TOL2 – TOM1-like protein 2, Arabidopsis thaliana

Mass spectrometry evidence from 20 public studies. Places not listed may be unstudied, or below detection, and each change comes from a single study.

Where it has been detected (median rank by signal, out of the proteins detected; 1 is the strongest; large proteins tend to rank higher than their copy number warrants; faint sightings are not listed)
dry seed | #980 of 2800 (1 study)
seed | #2200 of 7800 (1 study)
whole plant | #2800 of 8400 (2 studies)
seedling | #2500 of 6100 (5 studies, 1800 to 3900)
cultured cells | #2300 of 4700 (2 studies, 1100 to 3400)
cell suspension culture | #2400 of 4800 (1 study)
leaf | #2800 of 4300 (1 study)
root | #3700 of 6600 (3 studies, 2400 to 4300)

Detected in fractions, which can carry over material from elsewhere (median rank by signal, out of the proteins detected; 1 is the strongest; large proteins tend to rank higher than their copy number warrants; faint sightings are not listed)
cell suspension culture, soluble fraction | #1400 of 6000 (1 study)

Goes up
nitrogen starvation vs control with nitrogen [Arabidopsis thaliana Col-0 plants]: 2.5x (n=4)
carbon starvation vs control with carbon, in atg7 knockout [Arabidopsis thaliana plants]: 1.9x (n=4)
nitrogen starvation vs control with nitrogen, in atg7 knockout [Arabidopsis thaliana plants]: 1.9x (n=4)
carbon starvation vs control with carbon, in atg8 nine-gene mutant [Arabidopsis thaliana plants]: 2.1x (n=4)
nitrogen starvation vs control with nitrogen, in atg8 nine-gene mutant [Arabidopsis thaliana plants]: 2.6x (n=4)

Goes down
pNHP1 line vs wild type [leaves of 28-day-old Arabidopsis thaliana plants]: 2.1x (n=3)
pNHP2 line vs wild type [leaves of 28-day-old Arabidopsis thaliana plants]: 1.8x (n=3)
48 h white light vs 0 h (etiolated) [whole seedlings of Arabidopsis thaliana Col-0 grown 3 days in the dark]: 1.6x (n=3)
carbon starvation vs control with carbon [Arabidopsis thaliana Col-0 plants]: 6.4x (n=4)

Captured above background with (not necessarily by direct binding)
CASP1-TurboID vs plasma membrane TurboID (SYP122) [streptavidin pull-downs from roots of Arabidopsis thaliana seedlings fed biotin]: 8.7x (n=3)

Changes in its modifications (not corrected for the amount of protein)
K326 ubiquitination (K-ε-GG) (Q9LNC6): dexamethasone (10 µM, 6 h, VND7 induction) vs mock, in VND7-VP16-GR line [10-day-old Arabidopsis thaliana seedlings]: 2x higher (n=4)